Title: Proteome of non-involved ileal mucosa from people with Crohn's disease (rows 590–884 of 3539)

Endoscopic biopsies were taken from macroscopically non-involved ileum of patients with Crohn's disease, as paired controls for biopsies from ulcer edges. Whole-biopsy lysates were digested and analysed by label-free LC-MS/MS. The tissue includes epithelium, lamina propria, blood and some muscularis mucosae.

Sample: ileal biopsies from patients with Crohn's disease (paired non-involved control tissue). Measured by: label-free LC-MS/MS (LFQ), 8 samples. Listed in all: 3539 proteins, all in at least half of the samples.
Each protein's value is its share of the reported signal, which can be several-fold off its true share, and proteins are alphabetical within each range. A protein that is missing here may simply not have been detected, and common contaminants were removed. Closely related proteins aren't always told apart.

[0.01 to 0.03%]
Gene	Name
AARS1	Alanine--tRNA ligase, cytoplasmic
ABCB1	ATP-dependent translocase ABCB1
ABCD3	ATP-binding cassette sub-family D member 3
ACAA1	3-ketoacyl-CoA thiolase, peroxisomal
ACAT1	Acetyl-CoA acetyltransferase, mitochondrial
ACLY	ATP-citrate synthase
ADD1	Alpha-adducin
ADD3	Gamma-adducin
ADH1C	Alcohol dehydrogenase 1C
ADH5	Alcohol dehydrogenase class-3
AHCYL1	S-adenosylhomocysteine hydrolase-like protein 1
AHSA1	Activator of 90 kDa heat shock protein ATPase homolog 1
AIFM1	Apoptosis-inducing factor 1, mitochondrial
AK3	GTP:AMP phosphotransferase AK3, mitochondrial
AKR7A2	Aflatoxin B1 aldehyde reductase member 2
ALDH1B1	Aldehyde dehydrogenase X, mitochondrial
ALDH7A1	Alpha-aminoadipic semialdehyde dehydrogenase
ALPI	Intestinal-type alkaline phosphatase
ALYREF	THO complex subunit 4
ANXA13	Annexin A13
ANXA7	Annexin A7
AOC1	Diamine oxidase [copper-containing]
AOC3	Amine oxidase [copper-containing] 3
AP2A1	AP-2 complex subunit alpha-1
APEX1	DNA repair nuclease/redox regulator APEX1
APOH	Beta-2-glycoprotein 1
ARF4	ADP-ribosylation factor 4
ARPC3	Actin-related protein 2/3 complex subunit 3
ARPC4	Actin-related protein 2/3 complex subunit 4
ARPC5	Actin-related protein 2/3 complex subunit 5
ASAH1	Acid ceramidase
ATP5ME	ATP synthase F(0) complex subunit e, mitochondrial
ATP5MK	ATP synthase F(0) complex subunit k, mitochondrial
ATP6V1A	V-type proton ATPase catalytic subunit A
BANF1	Barrier-to-autointegration factor
BDH2	Dehydrogenase/reductase SDR family member 6
BPNT1	3'(2'),5'-bisphosphate nucleotidase 1
CA2	Carbonic anhydrase 2
CALU	Calumenin
CAPN2	Calpain-2 catalytic subunit
CBX3	Chromobox protein homolog 3
CD59	CD59 glycoprotein
CD74	HLA class II histocompatibility antigen gamma chain
CDK5	Cyclin-dependent kinase 5
CFB	Complement factor B
CGN	Cingulin
CHCHD3	MICOS complex subunit MIC19
CISD1	CDGSH iron-sulfur domain-containing protein 1
CKB	Creatine kinase B-type
CLIC5	Chloride intracellular channel protein 5
CLINT1	Clathrin interactor 1
CLU	Clusterin
CMA1	Chymase
CMBL	Carboxymethylenebutenolidase homolog
CNN3	Calponin-3
CNPY2	Protein canopy homolog 2
COL4A1	Collagen alpha-1(IV) chain
COPE	Coatomer subunit epsilon
CORO1B	Coronin-1B
CORO1C	Coronin-1C
CPA3	Mast cell carboxypeptidase A
CPNE3	Copine-3
CRIP1	Cysteine-rich protein 1
CRYL1	Lambda-crystallin homolog
CRYZ	Quinone oxidoreductase
CTSC	Dipeptidyl peptidase 1
CTSG	Cathepsin G
CTTN	Src substrate cortactin
DBNL	Drebrin-like protein
DCN	Decorin
DCTN1	Dynactin subunit 1
DDB1	DNA damage-binding protein 1
DDT/DDTL	D-dopachrome decarboxylase
DDX3X/DDX3Y	ATP-dependent RNA helicase DDX3X
DDX5	Probable ATP-dependent RNA helicase DDX5
DEFA1/DEFA3	Neutrophil defensin 1
DGAT1	Diacylglycerol O-acyltransferase 1
DHRS7	Dehydrogenase/reductase SDR family member 7
DLD	Dihydrolipoyl dehydrogenase, mitochondrial
DMBT1	Scavenger receptor cysteine-rich domain-containing protein DMBT1
DNM2	Dynamin-2
DNPEP	Aspartyl aminopeptidase
DPEP1	Dipeptidase 1
DPP3	Dipeptidyl peptidase 3
DPYSL3	Dihydropyrimidinase-related protein 3
EEA1	Early endosome antigen 1
EFTUD2	116 kDa U5 small nuclear ribonucleoprotein component
EHD1	EH domain-containing protein 1
EHD4	EH domain-containing protein 4
EIF2S1	Eukaryotic translation initiation factor 2 subunit 1
EIF2S2	Eukaryotic translation initiation factor 2 subunit 2
EIF2S3/EIF2S3B	Eukaryotic translation initiation factor 2 subunit 3
EIF3A	Eukaryotic translation initiation factor 3 subunit A
EIF3B	Eukaryotic translation initiation factor 3 subunit B
EIF3C/EIF3CL	Eukaryotic translation initiation factor 3 subunit C
EPHX1	Epoxide hydrolase 1
EPHX2	Bifunctional epoxide hydrolase 2
EPS8L2	Epidermal growth factor receptor kinase substrate 8-like protein 2
EPS8L3	Epidermal growth factor receptor kinase substrate 8-like protein 3
ESD	S-formylglutathione hydrolase
ETFDH	Electron transfer flavoprotein-ubiquinone oxidoreductase, mitochondrial
ETHE1	Persulfide dioxygenase ETHE1, mitochondrial
FAM83H	Protein FAM83H
FKBP1A	Peptidyl-prolyl cis-trans isomerase FKBP1A
FLII	Protein flightless-1 homolog
FLNC	Filamin-C
FTH1	Ferritin heavy chain
FUBP1	Far upstream element-binding protein 1
FUCA1	Tissue alpha-L-fucosidase
G6PD	Glucose-6-phosphate 1-dehydrogenase
GALM	Galactose mutarotase
GBP1	Guanylate-binding protein 1
GCG	Pro-glucagon
GDA	Guanine deaminase
GLOD4	Glyoxalase domain-containing protein 4
GLS	Glutaminase kidney isoform, mitochondrial
GNB1	Guanine nucleotide-binding protein G(I)/G(S)/G(T) subunit beta-1
GNG12	Guanine nucleotide-binding protein G(I)/G(S)/G(O) subunit gamma-12
GPA33	Cell surface A33 antigen
GPD1L	Glycerol-3-phosphate dehydrogenase 1-like protein
GPD2	Glycerol-3-phosphate dehydrogenase, mitochondrial
GSS	Glutathione synthetase
H1-0	Histone H1.0
HEPH	Hephaestin
HK1	Hexokinase-1
HKDC1	Hexokinase HKDC1
HNRNPUL1	Heterogeneous nuclear ribonucleoprotein U-like protein 1
HPGD	15-hydroxyprostaglandin dehydrogenase [NAD(+)]
HSD17B10	3-hydroxyacyl-CoA dehydrogenase type-2
HSD17B12	Very-long-chain 3-oxoacyl-CoA reductase
HSDL2	Hydroxysteroid dehydrogenase-like protein 2
HTATIP2	Protein HTATIP2
IARS1	Isoleucine--tRNA ligase, cytoplasmic
ITGA6	Integrin alpha-6
ITLN2	Intelectin-2
JCHAIN	Immunoglobulin J chain
KARS1	Lysine--tRNA ligase
KHK	Ketohexokinase
KHSRP	Far upstream element-binding protein 2
KIF5B	Kinesin-1 heavy chain
KPNB1	Importin subunit beta-1
KTN1	Kinectin
LAMA4	Laminin subunit alpha-4
LAMA5	Laminin subunit alpha-5
LAMB1	Laminin subunit beta-1
LAMC1	Laminin subunit gamma-1
LETM1	Mitochondrial proton/calcium exchanger protein
LGALS3BP	Galectin-3-binding protein
LMAN2	Vesicular integral-membrane protein VIP36
LMO7	LIM domain only protein 7
LRRC59	Leucine-rich repeat-containing protein 59
LSP1	Lymphocyte-specific protein 1
MANF	Mesencephalic astrocyte-derived neurotrophic factor
MAOB	Amine oxidase [flavin-containing] B
MARCKS	Myristoylated alanine-rich C-kinase substrate
MATR3	Matrin-3
MEP1A	Meprin A subunit alpha
MEP1B	Meprin A subunit beta
MGST3	Glutathione S-transferase 3, mitochondrial
MOCS1	Molybdenum cofactor biosynthesis protein 1
MUC13	Mucin-13
MYOF	Myoferlin
MZB1	Marginal zone B- and B1-cell-specific protein
NACA	Nascent polypeptide-associated complex subunit alpha
NANS	N-acetylneuraminate-9-phosphate synthase
NAPA	Alpha-soluble NSF attachment protein
NAPRT	Nicotinate phosphoribosyltransferase
NDUFB10	NADH dehydrogenase [ubiquinone] 1 beta subcomplex subunit 10
NDUFV1	NADH dehydrogenase [ubiquinone] flavoprotein 1, mitochondrial
NIBAN2	Protein Niban 2
NID1	Nidogen-1
NNT	NAD(P) transhydrogenase, mitochondrial
NONO	Non-POU domain-containing octamer-binding protein
NSF	Vesicle-fusing ATPase
NTS	Neurotensin/neuromedin N
NUCB1	Nucleobindin-1
OLFM4	Olfactomedin-4
OPA1	Dynamin-like GTPase OPA1, mitochondrial
P0DOX2	Immunoglobulin alpha-2 heavy chain
PCNA	Proliferating cell nuclear antigen
PDCD4	Programmed cell death protein 4
PDHB	Pyruvate dehydrogenase E1 component subunit beta, mitochondrial
PDLIM5	PDZ and LIM domain protein 5
PDZK1/PDZK1P1	Na(+)/H(+) exchange regulatory cofactor NHE-RF3
PFKP	ATP-dependent 6-phosphofructokinase, platelet type
PGRMC1	Membrane-associated progesterone receptor component 1
POF1B	Protein POF1B
POR	NADPH--cytochrome P450 reductase
POSTN	Periostin
PRDX4	Peroxiredoxin-4
PRPF19	Pre-mRNA-processing factor 19
PSMA1	Proteasome subunit alpha type-1
PSMA3	Proteasome subunit alpha type-3
PSMA4	Proteasome subunit alpha type-4
PSMB8	Proteasome subunit beta type-8
PSMC2	26S proteasome regulatory subunit 7
PSMC6	26S proteasome regulatory subunit 10B
PTBP1	Polypyrimidine tract-binding protein 1
PTGES3	Prostaglandin E synthase 3
PTPN6	Tyrosine-protein phosphatase non-receptor type 6
PTPRC	Receptor-type tyrosine-protein phosphatase C
PYCARD	Apoptosis-associated speck-like protein containing a CARD
RAB5C	Ras-related protein Rab-5C
RAB6A/RAB6B	Ras-related protein Rab-6A
RAC2	Ras-related C3 botulinum toxin substrate 2
RAD23B	UV excision repair protein RAD23 homolog B
RALY	RNA-binding protein Raly
RAN	GTP-binding nuclear protein Ran
RAP1B/RAP1BL	Ras-related protein Rap-1b
RARS1	Arginine--tRNA ligase, cytoplasmic
RBMX	RNA-binding motif protein, X chromosome
RCN1	Reticulocalbin-1
RHOG	Rho-related GTP-binding protein RhoG
RNF213	E3 ubiquitin-protein ligase RNF213
ROCK2	Rho-associated protein kinase 2
RPL10	Large ribosomal subunit protein uL16
RPL11	Large ribosomal subunit protein uL5
RPL13	Large ribosomal subunit protein eL13
RPL23	Large ribosomal subunit protein uL14
RPL24	Large ribosomal subunit protein eL24
RPL26L1/RPL26	Ribosomal protein uL24-like
RPL27A	Large ribosomal subunit protein uL15
RPL30	Large ribosomal subunit protein eL30
RPL31	Large ribosomal subunit protein eL31
RPL32	Large ribosomal subunit protein eL32
RPL36	Large ribosomal subunit protein eL36
RPL9	Large ribosomal subunit protein uL6
RPS10	Small ribosomal subunit protein eS10
RPS11	Small ribosomal subunit protein uS17
RPS12	Small ribosomal subunit protein eS12
RPS13	Small ribosomal subunit protein uS15
RPS15A	Small ribosomal subunit protein uS8
RPS16	Small ribosomal subunit protein uS9
RPS17	Small ribosomal subunit protein eS17
RPS26/RPS26P11	Small ribosomal subunit protein eS26
RPS5	Small ribosomal subunit protein uS7
RPS6KA1	Ribosomal protein S6 kinase alpha-1
RPS7	Small ribosomal subunit protein eS7
RTN4	Reticulon-4
S100A11	Protein S100-A11
SAR1B	Small COPII coat GTPase SAR1B
SARS1	Serine--tRNA ligase, cytoplasmic
SART1	U4/U6.U5 tri-snRNP-associated protein 1
SEC23A	Protein transport protein Sec23A
SEPTIN11	Septin-11
SERBP1	SERPINE1 mRNA-binding protein 1
SERPINH1	Serpin H1
SF3B1	Splicing factor 3B subunit 1
SFN	14-3-3 protein sigma
SH3BGRL3	SH3 domain-binding glutamic acid-rich-like protein 3
SHTN1	Shootin-1
SLC12A2	Solute carrier family 12 member 2
SLC25A1	Tricarboxylate transport protein, mitochondrial
SMC1A	Structural maintenance of chromosomes protein 1A
SMIM24	Small integral membrane protein 24
SNRNP200	U5 small nuclear ribonucleoprotein 200 kDa helicase
SNRPD2	Small nuclear ribonucleoprotein Sm D2
SNRPD3	Small nuclear ribonucleoprotein Sm D3
SNX2	Sorting nexin-2
SRSF3	Serine/arginine-rich splicing factor 3
SSB	Lupus La protein
STAT1	Signal transducer and activator of transcription 1-alpha/beta
STAT3	Signal transducer and activator of transcription 3
SULT2A1	Sulfotransferase 2A1
TAF15	TATA-binding protein-associated factor 2N
TARS1	Threonine--tRNA ligase 1, cytoplasmic
TECR	Very-long-chain enoyl-CoA reductase
TES	Testin
TM9SF2	Transmembrane 9 superfamily member 2
TMED7	Transmembrane emp24 domain-containing protein 7
TMED9	Transmembrane emp24 domain-containing protein 9
TMOD3	Tropomodulin-3
TMT1A	Thiol S-methyltransferase TMT1A
TNXB	Tenascin-X
TOMM70	Mitochondrial import receptor subunit TOM70
TRIM28	Transcription intermediary factor 1-beta
TSPAN14	Tetraspanin-14
TTC38	Tetratricopeptide repeat protein 38
TWF2	Twinfilin-2
TXNL1	Thioredoxin-like protein 1
UBE2N/UBE2NL	Ubiquitin-conjugating enzyme E2 N
UFL1	E3 UFM1-protein ligase 1
UGP2	UTP--glucose-1-phosphate uridylyltransferase
UGT2A3	UDP-glucuronosyltransferase 2A3
UQCRB	Cytochrome b-c1 complex subunit 7
UQCRH	Cytochrome b-c1 complex subunit 6, mitochondrial
USP5	Ubiquitin carboxyl-terminal hydrolase 5
VAPA	Vesicle-associated membrane protein-associated protein A
VASP	Vasodilator-stimulated phosphoprotein
VTN	Vitronectin
XDH	Xanthine dehydrogenase/oxidase
XPNPEP1	Xaa-Pro aminopeptidase 1
XPNPEP2	Xaa-Pro aminopeptidase 2
YARS1	Tyrosine--tRNA ligase, cytoplasmic
ZG16	Zymogen granule membrane protein 16